**EXOC4, Exocyst complex component Sec8 in Sus scrofa [F1SNG6]**

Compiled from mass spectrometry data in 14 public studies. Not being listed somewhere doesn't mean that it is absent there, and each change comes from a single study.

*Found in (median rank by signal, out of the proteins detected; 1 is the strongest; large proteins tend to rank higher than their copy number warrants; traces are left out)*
pituitary gland | #1400 of 6400 (1 study)
pancreatic ductal organoids | #1800 of 8300 (1 study)
endometrium | #1500 of 5100 (1 study)
kidney | #1500 of 3300 (1 study)
duodenum | #1800 of 3500 (1 study)
pancreas | #2500 of 6500 (2 studies, 2200 to 2700)
caudate nucleus | #2200 of 5100 (1 study)
jejunum | #1800 of 3500 (1 study)
anterior pituitary cells | #2600 of 6400 (1 study)
ileum | #1900 of 3300 (1 study)
granulosa cells | #1800 of 3100 (1 study)
cerebral cortex | #2200 of 4600 (1 study)
stomach pylorus | #1900 of 3000 (1 study)
distal colon | #2000 of 3200 (1 study)
lung | #2400 of 4600 (1 study)
lung lower lobe | #2000 of 3200 (1 study)
proximal colon | #2300 of 3500 (1 study)
lung | #3100 of 6100 (1 study)
liver | #3300 of 5600 (1 study)